# XIRP1 – xin actin-binding repeat containing 1, Sus scrofa

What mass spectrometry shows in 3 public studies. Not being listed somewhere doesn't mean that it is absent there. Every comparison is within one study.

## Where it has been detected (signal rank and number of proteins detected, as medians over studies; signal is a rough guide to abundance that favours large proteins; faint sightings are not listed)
left ventricle; no. 180 of 5000 (1 study)
right ventricle; no. 240 of 5000 (1 study)
heart; no. 170 of 1400 (1 study)
heart left ventricle; no. 220 of 1300 (1 study)
left atrium; no. 500 of 5200 (1 study)
right atrium; no. 610 of 5200 (1 study)

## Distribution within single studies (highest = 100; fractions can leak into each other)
left ventricle 100, right ventricle 78, left atrium 27, right atrium 25

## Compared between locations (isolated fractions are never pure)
heart tissue biopsies of pigs; left atrium vs left ventricle: 3.5× lower (n=3)
heart tissue biopsies of pigs; right atrium vs right ventricle: 3× lower (n=3)